Vitis vinifera Tubulin beta chain (VIT_10s0003g05320) [F6HLZ6]

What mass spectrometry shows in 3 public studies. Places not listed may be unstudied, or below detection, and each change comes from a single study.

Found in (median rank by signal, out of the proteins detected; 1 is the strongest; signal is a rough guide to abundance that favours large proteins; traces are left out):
- young leaf  #300 of 2400 (1 study)
- young leaf (Vitis vinifera with Grapevine red blotch virus)  #330 of 2400 (1 study)
- berry mesocarp  #280 of 1400 (1 study)
- leaf (Vitis vinifera with Grapevine red blotch virus)  #610 of 3000 (1 study)
- leaf petiole  #700 of 3900 (1 study)
- leaf  #630 of 2900 (1 study)
- leaf petiole (Vitis vinifera with Grapevine red blotch virus)  #900 of 4000 (1 study)
- berry skin (Vitis vinifera with Vitis berlandieri with Vitis riparia)  #460 of 1000 (1 study)
- berry skin  #520 of 1000 (1 study)

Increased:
- veraison vs pre-veraison — berry mesocarp of Niagara Rosada grapevine — 2x (n=3)
- post-veraison vs pre-veraison — berry mesocarp of Niagara Rosada grapevine — 2.1x (n=3)